Proximity interactome of N-terminally BirA*-tagged optineurin in human hTERT RPE-1 cells

Optineurin (OPTN) is an adaptor protein involved in autophagy, membrane trafficking and the regulation of NF-κB and IRF3 innate immune signalling, and its mutations are linked to glaucoma and other diseases. Here human retinal pigment epithelial RPE-1 cells stably expressed OPTN with the promiscuous biotin ligase BirA* fused to its N-terminus. After a day of labelling with added biotin, biotinylated proteins were captured on streptavidin beads. These pull-downs were compared with pull-downs from cells expressing BirA* alone.

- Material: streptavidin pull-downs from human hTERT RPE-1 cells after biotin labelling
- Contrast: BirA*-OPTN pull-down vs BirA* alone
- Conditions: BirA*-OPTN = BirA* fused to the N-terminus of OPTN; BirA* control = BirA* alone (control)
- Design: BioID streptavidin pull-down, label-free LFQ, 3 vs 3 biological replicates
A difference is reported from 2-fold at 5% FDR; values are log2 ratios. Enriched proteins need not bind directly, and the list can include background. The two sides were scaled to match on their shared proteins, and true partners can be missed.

Of 415 proteins tested, 32 were enriched.

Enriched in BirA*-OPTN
- OPTN [Q96CV9]  +15.2, 3/3 agree, q=5e-09
- TBK1 [Q9UHD2]  +7.5, 3/3 agree, q=3e-06
- DYNLL1 [P63167]  +5.3, 3/3 agree, q=2e-05
- IGF2R [P11717]  +3.8, 3/3 agree, q=2e-05
- TBC1D15 [Q8TC07]  +2.7, 3/3 agree, q=2e-05
- RPL15 [P61313]  +2.3, 3/3 agree, q=0.005
- MRTFB [Q9ULH7]  +2.1, 3/3 agree, q=0.002
- RPL4 [P36578]  +2.0, 3/3 agree, q=0.001
- RPL6 [Q02878]  +1.8, 3/3 agree, q=0.0004
- HSPA5 [P11021]  +1.4, 3/3 agree, q=0.0001
- CYLD [Q9NQC7]  +1.2, 3/3 agree, q=0.04
- SEC23IP [Q9Y6Y8]  +1.2, 3/3 agree, q=0.002
- H1-5 [P16401]  +1.2, 3/3 agree, q=0.005
- EIF4E2 [O60573]  +1.2, 3/3 agree, q=0.0004
- TPD52L2 [O43399]  +1.2, 3/3 agree, q=0.001
- DYNC1H1 [Q14204]  +1.2, 3/3 agree, q=0.003
- PRDX6 [P30041]  +1.1, 3/3 agree, q=0.006
- USO1 [O60763]  +1.0, 3/3 agree, q=0.02
- RPL7A [P62424]  +1.0, 3/3 agree, q=0.008

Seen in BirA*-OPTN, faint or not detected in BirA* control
- DYNLL2 [Q96FJ2]  3/3 replicates
- AIMP1 [Q12904]  3/3 replicates
- TBC1D17 [Q9HA65]  3/3 replicates
- RPLP0/RPLP0P6 [P05388]  3/3 replicates
- LPP [Q93052]  3/3 replicates
- DLST [P36957]  3/3 replicates
- RPL12 [P30050]  3/3 replicates
- DDX39A [O00148]  3/3 replicates
- TMSB10 [P63313]  3/3 replicates
- HSPA4 [P34932]  3/3 replicates
- PPP1R37 [O75864]  3/3 replicates
- TXNL1 [O43396]  3/3 replicates
- RPL8 [P62917]  3/3 replicates

The strongest enrichment after the bait itself is the kinase TBK1, a well-known optineurin partner, and the deubiquitinase CYLD and the Rab GTPase-activating protein TBC1D17 are also enriched. Dynein light chains DYNLL1 and DYNLL2 and dynein heavy chain DYNC1H1 point to the microtubule motor machinery. BioID reports proteins that lie close to the bait within labelling range, not necessarily direct binders, and the several ribosomal proteins enriched here are common background in such experiments.